## MAS1 mitochondrial processing peptidase in Candida albicans

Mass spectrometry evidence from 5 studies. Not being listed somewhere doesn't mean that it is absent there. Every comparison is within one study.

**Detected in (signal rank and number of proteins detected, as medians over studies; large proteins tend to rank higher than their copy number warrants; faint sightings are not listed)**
cultured cells [no. 1600 of 3600 (3 studies, 1600 to 1800)]
bone marrow-derived macrophages (Mus musculus with Candida albicans) [no. 6200 of 9300 (1 study)]

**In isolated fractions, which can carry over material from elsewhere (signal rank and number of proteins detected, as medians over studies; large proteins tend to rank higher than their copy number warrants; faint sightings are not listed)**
cultured cells, mitochondria [no. 410 of 2000 (1 study)]

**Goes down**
Lee medium vs YNB minimal medium, in Candida albicans SC5314 cells: 3.1× (n=4)